BIP3 (Heat shock 70 kDa protein BIP3) in Arabidopsis thaliana

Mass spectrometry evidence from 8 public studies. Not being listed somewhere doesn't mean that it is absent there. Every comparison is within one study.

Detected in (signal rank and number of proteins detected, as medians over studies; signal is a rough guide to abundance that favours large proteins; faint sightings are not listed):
- seed — no. 1100 of 7800 (1 study)
- mature pollen — no. 2500 of 3700 (1 study)

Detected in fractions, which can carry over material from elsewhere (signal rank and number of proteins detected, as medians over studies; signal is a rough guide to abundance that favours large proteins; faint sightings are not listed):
- leaf, soluble fraction — no. 120 of 790 (1 study)

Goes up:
- ciaf1-1 mutant vs wild type Col-0 [leaves of mature rosette of Arabidopsis thaliana]: 2.2× (n=2)
- cold (5 °C, 7 days) at low light vs 20 °C at standard light, both with dexamethasone [leaves of hydroponically grown Arabidopsis thaliana Col-0 wild-type plants]: 12×
- cold (5 °C, 7 days) in the dark vs 20 °C at standard light, both with dexamethasone [leaves of hydroponically grown Arabidopsis thaliana Col-0 wild-type plants]: 11×
- pNHP1 line vs wild type [leaves of 28-day-old Arabidopsis thaliana plants]: 4.1× (n=3)
- pNHP2 line vs wild type [leaves of 28-day-old Arabidopsis thaliana plants]: 4.1× (n=3)
- 150 mM NaCl for 2 days vs untreated, in Col-0 [seedlings of Arabidopsis thaliana Col-0]: quantified only in Col-0 salt (n=3)
- carbon starvation vs control with carbon [Arabidopsis thaliana Col-0 plants]: 7.4× (n=4)
- nitrogen starvation vs control with nitrogen [Arabidopsis thaliana Col-0 plants]: quantified only in nitrogen starvation (n=4)

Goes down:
- carbon starvation vs control with carbon, in atg5 knockout [Arabidopsis thaliana plants]: 9.8× (n=4)